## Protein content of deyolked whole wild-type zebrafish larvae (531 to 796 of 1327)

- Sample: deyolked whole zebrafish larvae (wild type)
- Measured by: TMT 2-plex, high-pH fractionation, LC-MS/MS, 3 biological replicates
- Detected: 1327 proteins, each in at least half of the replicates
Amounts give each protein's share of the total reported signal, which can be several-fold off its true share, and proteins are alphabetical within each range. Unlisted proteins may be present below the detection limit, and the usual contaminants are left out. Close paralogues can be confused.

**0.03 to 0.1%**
- acadm – Acyl-CoA dehydrogenase medium chain
- ahcy – Adenosylhomocysteinase
- ak2 – Adenylate kinase 2, mitochondrial
- anxa13 – Annexin
- atp1b2a – Sodium/potassium-transporting ATPase subunit beta
- atp2a2b – Calcium-transporting ATPase
- atp5ib – ATP synthase membrane subunit eb
- atp6v1g1 – V-type proton ATPase subunit G
- bcap31 – B cell receptor-associated protein 31
- calrl2 – Calreticulin
- cand1 – Cullin-associated and neddylation-dissociated 1
- casq1a – Calsequestrin
- cbx5 – Chromobox homolog 5 (HP1 alpha homolog, Drosophila)
- col14a1b – Collagen, type XIV, alpha 1b
- copg2 – Coatomer subunit gamma-2
- cryba1l1 – Beta A1-2-crystallin
- dad1 – Dolichyl-diphosphooligosaccharide--protein glycosyltransferase subunit DAD1
- dlat – Acetyltransferase component of pyruvate dehydrogenase complex
- eef1db – Elongation factor-1, delta, b
- eif3ba – Eukaryotic translation initiation factor 3 subunit B
- fabp7a – Fatty acid-binding protein 7, brain, a
- fbl – Fibrillarin
- fkbp9 – Peptidylprolyl isomerase
- fxr2 – Fragile X mental retardation, autosomal homolog 2
- ganab – Glucosidase, alpha
- hcfc1a – Host cell factor C1a
- hdac1 – Histone deacetylase
- hhatla – Hedgehog acyltransferase-like, a
- hsd17b10 – Hsd17b10 protein
- hug – ELAV-like protein
- impdh1b/impdh1a – Inosine-5'-monophosphate dehydrogenase 1b
- kpnb1 – Karyopherin (importin) beta 1
- LOC100332034 – NADH:ubiquinone oxidoreductase subunit B3
- msna – Moesin a
- murcb – Caveolae-associated protein 4b
- mybpc3 – Myosin-binding protein C, cardiac
- myl12.1 – Myosin, light chain 12, genome duplicate 1
- ndufb9 – NADH dehydrogenase (Ubiquinone) 1 beta subcomplex, 9
- ndufv1 – NADH dehydrogenase [ubiquinone] flavoprotein 1, mitochondrial
- nhp2 – H/ACA ribonucleoprotein complex subunit 2-like protein
- nop58 – NOP58 ribonucleoprotein homolog (yeast)
- pabpc4 – Polyadenylate-binding protein
- pdhb – Pyruvate dehydrogenase (Lipoamide) beta
- pkma – Pyruvate kinase
- ppa1b – Pyrophosphatase (inorganic) 1b
- ppiab – Peptidyl-prolyl cis-trans isomerase
- prp19 – PRP19/PSO4 homolog (S. cerevisiae)
- prpf8 – Pre-mRNA-processing factor 8
- psma1 – Proteasome subunit alpha type
- psma5 – Proteasome subunit alpha type
- psmd3 – Proteasome (Prosome, macropain) 26S subunit, non-ATPase, 3
- rap1b – Ras-related protein Rap-1b
- rpl21 – Ribosomal protein L21
- rpl37 – Ribosomal protein L37
- rpl5a – Ribosomal protein L5a
- rpn2 – Ribophorin II
- rps27l – 40S ribosomal protein S27
- rtn1b – Reticulon
- ruvbl2 – RuvB-like 2
- shmt2 – Mitochondrial serine hydroxymethyltransferase
- si:ch211-137a8.4 – Enolase-phosphatase E1
- slc1a4 – Neutral amino acid transporter SLC1A4
- smarcc1a – SWI/SNF-related, matrix-associated, actin-dependent regulator of chromatin, subfamily c, member 1a
- smu1 – WD40 repeat-containing protein SMU1
- snrpd3l – Small nuclear ribonucleoprotein Sm D3
- srsf6b – Serine/arginine-rich-splicing factor 6b
- st13 – ST13, Hsp70-interacting protein
- stx1b – Syntaxin 1B
- suclg1 – Succinate--CoA ligase
- tia1l – Cytotoxic granule-associated RNA-binding protein 1,-like
- tmpoa – Thymopoietin a
- tmpob – Thymopoietin b
- tyr – Tyrosinase
- ube2nb – Ubiquitin-conjugating enzyme E2N-like
- ywhag1 – 14-3-3 protein gamma-1
- zgc:77086 – Protein disulfide-isomerase

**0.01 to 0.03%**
- A0A0R4II13 – NADH:ubiquinone oxidoreductase subunit A13
- A0A2R8Q837 – Integrin beta
- A0A2R8RWG9 – Uncharacterized protein
- acadvl – Acyl-CoA dehydrogenase very long chain
- acsl3b – Acyl-CoA synthetase long chain family member 3b
- actr2a/actr2b – Actin-related protein 2-A
- aifm1 – Apoptosis-inducing factor, mitochondrion-associated 1
- alad – Delta-aminolevulinic acid dehydratase
- aldh1l2 – 10-formyltetrahydrofolate dehydrogenase
- and2 – Actinodin2
- anp32a – Acidic leucine-rich nuclear phosphoprotein 32 family member A
- anp32e – Acidic leucine-rich nuclear phosphoprotein 32 family member E
- arf3b – ADP-ribosylation factor 3b
- arf5 – ADP-ribosylation factor 5
- arl6ip1 – ADP-ribosylation factor-like 6-interacting protein 1
- ass1 – Argininosuccinate synthase
- atic – 5-aminoimidazole-4-carboxamide ribonucleotide formyltransferase/IMP cyclohydrolase
- atp1b1a – Sodium/potassium-transporting ATPase subunit beta
- atp1b4 – Sodium/potassium-transporting ATPase subunit beta
- atp2b4 – Calcium-transporting ATPase
- atp6v1e1b – ATPase H+-transporting V1 subunit E1b
- basp1 – Brain acid soluble protein 1 homolog
- bhmt – Betaine--homocysteine S-methyltransferase 1
- brd4 – Bromodomain-containing protein 4
- bzw1a – eIF5-mimic protein 2-A
- CABZ01073334.1 – Far upstream element (FUSE)-binding protein 3
- cadm3 – Cell adhesion molecule 3
- calm1a – Calmodulin
- camk2g2 – Calcium/calmodulin-dependent protein kinase (CaM kinase) II gamma 2
- capza1a – Capping actin protein of muscle Z-line subunit alpha 1a
- cars – Cysteinyl-tRNA synthetase
- casq2 – Calsequestrin
- cat – Catalase
- cbx3a – Chromobox homolog 3a (HP1 gamma homolog, Drosophila)
- cct2 – Chaperonin containing TCP1, subunit 2 (beta)
- cd81 – Tetraspanin
- celf2 – CUGBP Elav-like family member 2
- cnp – 2,3-cyclic nucleotide 3 phosphodiesterase
- col11a1a – Collagen, type XI, alpha 1a
- col9a3 – Collagen, type IX, alpha 3
- copb1 – Coatomer subunit beta
- copb2 – Coatomer subunit beta
- coro1ca – Coronin-1C-A
- cox6a1 – Cytochrome c oxidase subunit 6A, mitochondrial
- cox6b1 – Cytochrome c oxidase subunit
- cpne1 – Copine I
- crtap – Cartilage-associated protein
- ctnnb1 – Catenin beta-1
- CU207301.4 – Golgi glycoprotein 1a
- cyc1 – Cytochrome c-1
- dctn1a – Dynactin 1a
- ddx19 – DEAD/H (Asp-Glu-Ala-Asp/His) box polypeptide 19 (DBP5 homolog, yeast)
- decr1 – 2,4-dienoyl CoA reductase 1, mitochondrial
- dpysl5a – Collapsin response mediator protein 5.1
- edf1 – Endothelial differentiation-related factor 1 homolog
- eef2l2 – Eukaryotic translation elongation factor 2b
- eftud2 – Elongation factor Tu GTP-binding domain-containing 2
- egfl6 – EGF-like-domain, multiple 6
- eif1axb – Eukaryotic translation initiation factor 1A X-linked b
- eif2a – Eukaryotic translation initiation factor 2A
- eif3d – Eukaryotic translation initiation factor 3 subunit D
- eif3f – Eukaryotic translation initiation factor 3, subunit F
- eif3ha – Eukaryotic translation initiation factor 3 subunit H-A
- eif3k – Eukaryotic translation initiation factor 3 subunit K
- elavl3 – ELAV-like protein
- erlin1 – Erlin-1
- fabp3 – Fatty acid-binding protein 3, muscle and heart
- fbxo2 – F-box only protein 2
- fkbp4 – Peptidylprolyl isomerase
- g3bp1 – GTPase-activating protein (SH3 domain)-binding protein 1
- gar1 – H/ACA ribonucleoprotein complex subunit 1
- gars – Glycyl-tRNA synthetase
- gch2 – GTP cyclohydrolase 2
- gcn1l1 – GCN1 eIF2 alpha kinase activator homolog
- glyr1 – Cytokine-like nuclear factor N-PAC
- gna14 – Guanine nucleotide-binding protein (G protein), alpha 14
- gnai2a – Guanine nucleotide binding protein (G protein), alpha inhibiting activity polypeptide 2
- gsna – Gelsolin a
- h1fx – H1 histone family, member X
- h3f3a – Histone H3.3
- hmga2 – High mobility group AT-hook 2
- hmgb2b – High mobility group box 2b
- hmgb3a – High mobility group box 3a
- hnrnpc – Heterogeneous nuclear ribonucleoprotein C
- hspa14 – Heat shock 70 kDa protein 14
- hspg2 – Heparan sulfate proteoglycan 2
- igf2bp3 – Insulin-like growth factor 2 mRNA-binding protein 3
- igfn1.3 – Immunoglobulin-like and fibronectin type III domain-containing 1, tandem duplicate 3
- ldb3b – LIM domain-binding 3b
- lmna – Lamin A
- LOC568033 – Synaptic vesicle glycoprotein 2A
- lrpprc – Leucine-rich pentatricopeptide repeat-containing
- magoh – Protein mago nashi homolog
- mapre1a – Mapre1l protein
- mat2aa – S-adenosylmethionine synthase
- matr3l1.1 – Matrin 3-like 1.1
- mcm2 – DNA helicase
- micos13 – MICOS complex subunit MIC13
- mlec – Malectin
- mta2 – Metastasis-associated 1 family, member 2
- myh9a – Myosin, heavy chain 9a, non-muscle
- myoz1a – Myozenin 1a
- naa15a – N(alpha)-acetyltransferase 15, NatA auxiliary subunit a
- nckap1 – Nck-associated protein 1
- ndrg2 – Protein NDRG2
- ndufb10 – NADH:ubiquinone oxidoreductase subunit B10
- ndufb6 – NADH:ubiquinone oxidoreductase subunit B
- ndufb8 – NADH dehydrogenase [ubiquinone] 1 beta subcomplex subunit 8, mitochondrial
- ndufs2 – NADH:ubiquinone oxidoreductase core subunit S2
- ndufs4 – NADH dehydrogenase (Ubiquinone) Fe-S protein 4, (NADH-coenzyme Q reductase)
- ndufs7 – NADH:ubiquinone oxidoreductase core subunit S7
- nova2 – Neuro-oncological ventral antigen 2
- npepl1 – Aminopeptidase-like 1
- nsfl1c – NSFL1 (p97) cofactor (p47)
- nup62l – Nucleoporin 62 like
- ogt.1 – O-linked N-acetylglucosamine (GlcNAc) transferase, tandem duplicate 1
- oxct1a – Succinyl-CoA:3-ketoacid-coenzyme A transferase
- pcbp2 – Poly(rC)-binding protein 2
- pdia5 – Protein disulfide isomerase family A, member 5
- pfn1 – Profilin
- pgm1 – Phosphoglucomutase 1
- pgrmc1 – Progesterone receptor membrane component 1
- pitpnb – Phosphatidylinositol transfer protein, beta
- ppp2r1b – Protein phosphatase 2 (Formerly 2A), regulatory subunit A, beta isoform
- prps1a – Phosphoribosyl pyrophosphate synthetase 1A
- psmb1 – Proteasome subunit beta type-1
- psmb2 – Proteasome subunit beta 2
- psmd13 – Proteasome (Prosome, macropain) 26S subunit, non-ATPase, 13
- psmd2 – Proteasome 26S subunit, non-ATPase 2
- ptges3b – Prostaglandin E synthase 3b (cytosolic)
- rad23b – RAD23 homolog B, nucleotide excision repair protein
- rbmx – RNA-binding motif protein, X chromosome
- rbp4 – Retinol binding protein
- rcc2 – Protein RCC2 homolog
- rpl19 – Large ribosomal subunit protein eL19
- rpl32 – Ribosomal protein L32
- rrbp1a – Ribosome-binding protein 1a
- rtn2a – Reticulon
- safb – Scaffold attachment factor B
- sap18 – Histone deacetylase complex subunit SAP18
- sart1 – SART1, U4/U6.U5 tri-snRNP-associated protein 1
- sec23b – Protein transport protein SEC23
- sept8a – Septin-8-A
- sf3b1 – Splicing factor 3b, subunit 1
- sgca – Sarcoglycan, alpha
- sh3bgr – SH3 domain-binding glutamate-rich protein
- si:ch211-266g18.10
- si:ch73-199e17.1 – Tubulin alpha chain
- si:ch73-366l1.5 – FILIA-N KH-like domain-containing protein
- si:dkeyp-80c12.7 – Si:dkeyp-80c12.7
- slc25a12 – Solute carrier family 25 (aspartate/glutamate carrier), member 12
- slc39a7 – Zinc transporter Slc39a7
- slmapb – Sarcolemma associated protein b
- smyd1b – Histone methyltransferase SmyD1b
- snrnp200 – Small nuclear ribonucleoprotein 200 (U5)
- snrpb – Small nuclear ribonucleoprotein-associated protein
- snrpc – U1 small nuclear ribonucleoprotein C
- srrt – Serrate RNA effector molecule homolog
- srsf7a – Serine/arginine-rich-splicing factor 7a
- ssb – Sjogren syndrome antigen B (Autoantigen La)
- sumo3l/sumo3/sumo2 – Small ubiquitin-related modifier 3-like
- syncripl – Synaptotagmin-binding, cytoplasmic RNA-interacting protein,-like
- tars – Threonyl-tRNA synthetase
- tm9sf2 – Transmembrane 9 superfamily member
- tomm40 – Translocase of outer mitochondrial membrane 40 homolog (yeast)
- tomm70a – Translocase of outer mitochondrial membrane 70 homolog A (S. cerevisiae)
- tpd52l2b – Tumor protein D52-like 2b
- tuba4l – Tubulin alpha chain
- tuba8l – Tubulin alpha chain
- tufm – Elongation factor Tu
- txndc5 – Thioredoxin domain-containing 5
- txnl1 – Thioredoxin-like 1
- tyrp1b – Tyrosinase-related protein 1b
- ubap2 – Ubiquitin-associated protein 2a
- uchl1 – Ubiquitin carboxyl-terminal hydrolase
- uqcrc2a – Ubiquinol-cytochrome c reductase core protein 2a
- usp7 – Ubiquitin-specific peptidase 7 (herpes virus-associated)
- vapb – VAMP (vesicle-associated membrane protein)-associated protein B and C
- vars – Valyl-tRNA synthetase
- vtg5 – Vitellogenin 5
- wdr43 – WD repeat domain 43
- ywhae2 – Tyrosine 3-monooxygenase/tryptophan 5-monooxygenase activation protein, epsilon polypeptide 2
- ywhaqa – Tyrosine 3-monooxygenase/tryptophan 5-monooxygenase activation protein, theta polypeptide a
- zgc:110655 – Pyrroline-5-carboxylate reductase
- zgc:153662 – Troponin I, skeletal, slow c
- zgc:158450 – Eukaryotic translation initiation factor 4 gamma, 1a
- zgc:56235 – Non-selective voltage-gated ion channel VDAC3
- zgc:56493 – Thioredoxin
- zgc:63637 – RAB41, member RAS oncogene family
- zgc:77262 – RNA-binding protein 14